## Otulin, ubiquitinyl hydrolase 1, Rattus norvegicus

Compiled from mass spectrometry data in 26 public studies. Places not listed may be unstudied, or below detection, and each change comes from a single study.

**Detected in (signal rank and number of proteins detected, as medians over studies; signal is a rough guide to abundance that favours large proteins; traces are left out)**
- NR8383 cells | no. 1400 of 6000 (1 study)
- cardiomyocytes | no. 1800 of 4000 (1 study)
- INS-1E cells | no. 3100 of 10000 (1 study)
- spermatids | no. 2000 of 4200 (1 study)
- spermatocytes | no. 2100 of 4300 (1 study)
- prostate | no. 2000 of 3900 (1 study)
- liver | no. 2700 of 5600 (2 studies, 2700 to 2800)
- hippocampus | no. 3200 of 6800 (4 studies, 2300 to 5400)
- heart left ventricle | no. 2300 of 3400 (1 study)
- thymus | no. 2500 of 3800 (1 study)
- INS-1 cells | no. 3000 of 5000 (1 study)
- heart | no. 3200 of 5500 (4 studies, 2500 to 4100)
- frontal cortex | no. 3400 of 5800 (2 studies)
- kidney | no. 4000 of 7600 (2 studies, 3400 to 4500)
- cultured neuronal cells | no. 3700 of 6300 (1 study)
- trigeminal ganglion | no. 3300 of 4800 (1 study)
- right atrium | no. 3900 of 5700 (1 study)
- left atrium | no. 3900 of 5600 (1 study)
- bone marrow mesenchymal stromal cells | no. 4700 of 7300 (1 study)

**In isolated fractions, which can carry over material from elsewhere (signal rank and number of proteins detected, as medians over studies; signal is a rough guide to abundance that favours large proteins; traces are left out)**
- INS-1E cells, cytoplasm | no. 1600 of 6800 (1 study)

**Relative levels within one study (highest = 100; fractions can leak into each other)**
- tumor cell spheroids 100, angiotumoroids 37, microvascular fragment spheroids 32
- fractions of INS-1E cells: cytoplasm 100, whole 38, membranes 1

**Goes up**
- membrane-enriched fraction of rat L6 myoblast cell line differentiated into myotubes | 3 days of differentiation vs undifferentiated myoblasts | 1.7-fold (n=3)
- membrane-enriched fraction of rat L6 myoblast cell line differentiated into myotubes | 7-day myotubes vs undifferentiated myoblasts | 2.4-fold (n=3)

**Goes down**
- angiotumoroids of primary rat breast tumor cells co-cultured with adipose-derived microvascular fragments in low-attachment culture vs spheroids of primary rat breast tumor cells grown in low-attachment culture | angiotumoroid (tumor cells plus microvascular fragments) vs tumor cell spheroid | 2.7-fold (n=4)

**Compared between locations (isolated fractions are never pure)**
- Rattus norvegicus INS-1E cells | cytoplasm vs total lysate | 2-fold higher (n=3)
- Rattus norvegicus INS-1E cells | membrane fraction vs total lysate | 24-fold lower (n=3)
- Rattus norvegicus INS-1E cells | nucleus vs total lysate | quantified only in total (n=3)